# Rattus norvegicus Wdr3 WD repeat domain 3

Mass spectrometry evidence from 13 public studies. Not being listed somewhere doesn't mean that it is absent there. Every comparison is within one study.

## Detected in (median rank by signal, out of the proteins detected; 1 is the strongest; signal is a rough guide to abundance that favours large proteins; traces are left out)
• heart primordium — #1200 of 7200 (1 study)
• primitive heart tube — #1900 of 7100 (1 study)
• astrocytes — #1900 of 3700 (1 study)
• R28 cells — #2500 of 4200 (1 study)
• INS-1 cells — #3000 of 5000 (1 study)
• spermatids — #2900 of 4200 (1 study)
• NR8383 cells — #3900 of 6000 (1 study)
• bone marrow mesenchymal stromal cells — #4400 of 7300 (1 study)
• neurointermediate lobe of pituitary — #4500 of 7400 (2 studies, 4400 to 4500)
• INS-1E cells — #6800 of 10000 (1 study)

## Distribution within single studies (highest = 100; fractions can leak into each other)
• fractions of INS-1E cells: nucleus 100, membranes 20, whole 15

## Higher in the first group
• colonic epithelial cells isolated from male Wistar Munich rats | bile acid diet (1% w/w, 10 days) vs control diet | 1.4× (n=5)
• lung tissue of rats | 6 h after oleic acid vs before treatment | 1.5× (n=3)
• lung tissue of rats | 24 h after oleic acid vs before treatment | 1.9× (n=3)
• neonatal rat ventricular myocytes in culture | Tbx18 transduction vs GFP transduction | 1.5× (n=5)

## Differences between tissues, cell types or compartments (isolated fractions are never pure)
• Rattus norvegicus INS-1E cells | nucleus vs total lysate | 6.5× higher (n=3)